## Arabidopsis thaliana At5g38840 (SMAD/FHA domain-containing protein)

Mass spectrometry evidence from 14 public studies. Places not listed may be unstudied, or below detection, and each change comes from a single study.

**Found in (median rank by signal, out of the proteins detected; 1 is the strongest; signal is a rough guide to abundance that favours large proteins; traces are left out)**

• cultured cells	rank 1600 of 2800 (1 study)
• cell suspension culture	rank 2200 of 4800 (1 study)
• root	rank 2900 of 7100 (2 studies, 1900 to 3900)
• leaf	rank 2800 of 4300 (1 study)
• whole plant	rank 5500 of 10000 (1 study)

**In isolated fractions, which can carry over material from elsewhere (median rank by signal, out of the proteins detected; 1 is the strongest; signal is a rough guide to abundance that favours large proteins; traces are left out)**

• cell suspension culture, soluble fraction	rank 1600 of 6000 (1 study)

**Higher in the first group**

• 10 mM KNO3 vs 1 mM KNO3, in anac mutant, in roots of 11-day-old Arabidopsis thaliana seedlings: 2.3× (n=3)
• 72 h white light vs 0 h (etiolated), in whole seedlings of Arabidopsis thaliana Col-0 grown 3 days in the dark: 2.5× (n=3)

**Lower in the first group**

• carbon starvation vs control with carbon, in atg5 knockout, in Arabidopsis thaliana plants: 3.8× (n=4)

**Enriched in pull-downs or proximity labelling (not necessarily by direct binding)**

• nuclear TurboID-YFP-NLS vs wild type, both with 50 µM biotin for 3 h, in streptavidin pull-downs from 5-day-old Arabidopsis thaliana seedlings: quantified only in nuclear TbID 3 h (n=3)
• GBPL3-TurboID-3HA pull-down vs wild-type control pull-down, in streptavidin pull-downs from biotin-treated 7-day-old Arabidopsis thaliana seedlings: quantified only in GBPL3 bait (n=2)
• ACINUSΔRSB-TurboID vs TurboID-YFP control, in streptavidin pull-downs from 10-day-old Arabidopsis thaliana seedlings: 2.1× (n=3)
• SR45-TurboID vs TurboID-YFP control, in streptavidin pull-downs from 10-day-old Arabidopsis thaliana seedlings: 2.5× (n=3)
• ACINUS-VENUS-TurboID pull-down vs YFP-TurboID control pull-down, in anti-GFP pull-downs from nucleus-enriched extracts of 10-day-old Arabidopsis thaliana seedlings: quantified only in ACINUS bait (n=3)
• NRL5 P335L-miniTurbo pull-down vs promoter-only YFP-miniTurbo, both on control plates, in miniTurbo proximity-labelling pull-downs from Arabidopsis thaliana seedlings: 3.7× (n=6)